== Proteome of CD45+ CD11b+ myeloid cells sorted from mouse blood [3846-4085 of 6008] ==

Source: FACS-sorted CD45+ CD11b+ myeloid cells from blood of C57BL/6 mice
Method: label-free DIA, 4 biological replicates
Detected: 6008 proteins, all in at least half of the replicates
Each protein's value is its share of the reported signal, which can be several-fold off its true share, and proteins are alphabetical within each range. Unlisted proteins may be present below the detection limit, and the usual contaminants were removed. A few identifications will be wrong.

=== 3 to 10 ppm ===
Aamp; Aarsd1; Abcc4; Abraxas1; Abtb2; Actr10; Adgre4; Agtpbp1; Aldh6a1; Alkbh3.
Amdhd1; Anapc1; Anapc5; Arhgap18; Arid1b; Atl2; Atox1; Atp2b4; Atp2c1; Bacc1.
Banf1; Bop1; Brat1; C2cd5; Cbln2; Ccdc22; Ccl9; Ccm2; Ccny; Cd2ap.
Cd300lb; Ceacam1; Ces1c; Cln5; Clpx; Cmtm6; Cntn3; Commd5; Cpsf4; Cryl1.
Csnk1d; Csnk1g1; Csnk1g3; Ctbp2; Ctse; Cutc; Cwc27; D8Ertd738e; Dcaf11; Dcp1b.
Dctn5; Dennd10; Dgkg; Dhdh; Dhx16; Dnajc10; Dolk; Dpp8; Eif2b1; Elf2.
Eps8; Evi2b; Ezh2; Fam76b; Fam98c; Fbxo3; Fbxo6; Fcsk; Fermt2; Fgd2.
Fhip2a; Fkbp11; Galnt7; Gcdh; Gdf2; Get4; Glce; Gm12250; Gm58354; Golga5.
Grk3; Gtf3c3; Hars2; Herc1; Hexim1; Hint1; Idua; Ifit2; Ifit3; Igf2r.
Igfbp7; Ighg2b; Ikzf3; Ilvbl; Inhca; Inpp5k; Ints5; Irf8; Itpkb; Itsn1.
Kat7; Kdm6a; Khnyn; Klra9; Kmt5c; Kng1; Lactb2; Lama4; Lars2; Ldah.
Lilra6; Limk2; Lnpk; Lrrc8c; Lypla1; Man2c1; Map4k2; Mast3; Mef2a; Micall1.
Mideas; Mob2; Mphosph8; Mpi; Mre11; Mroh1; Mrpl11; Mrpl37; Mrps9; Mtch1.
Mtf2; Mtpn; Nagk; Nfasc; Nipsnap1; Nlrp3; Notch2; Nrcam; Nsmaf; Nsmce4a.
Nt5c; Nup54; Os9; Osbpl7; Oxsm; P4ha2; Pak1; Pdcd5; Pecam1; Pef1.
Pfdn2; Phka2; Pkn2; Plcb3; Plekhg3; Plekhm1; Pold2; Polr2c; Polr2e; Pom121.
Pon3; Ppat; Ppfia1; Ppil2; Ppil4; Ppm1b; Prmt3; Ptpra; Pum3; Q8WUR0 (Protein C19orf12 homolog).
Rab33b; Rabgap1; Rbl2; Rft1; Riox1; Rmc1; Rrp8; Rsrc1; Rsrc2; Scamp1.
Scarb1; Sec13; Sec24d; Sec63; Serinc3; Sfrp4; Slc16a10; Slc30a6; Smndc1; Spata13.
Spg21; Spin1; Srprb; Stambp; Stk11; Stx18; Suz12; Taco1; Taf5; Tbl3.
Tbx21; Tcp11l2; Tfam; Tigar; Timp3; Tle3; Tm9sf1; Tmem165; Tmem263; Tmem71.
Tmem87a; Tom1; Tprkb; Tpst2; Traf7; Trafd1; Trappc13; Trappc2l; Trp53i11; Tsr1.
Tubb1; Ubash3b; Ubxn7; Uprt; Usb1; Usp10; Vcan; Virma; Vps13b; Vps28.
Vps33a; Wdfy3; Wdr6; Yod1; Zap70; Zdhhc20; Zfyve19; Znf593; Znf622; Znf740.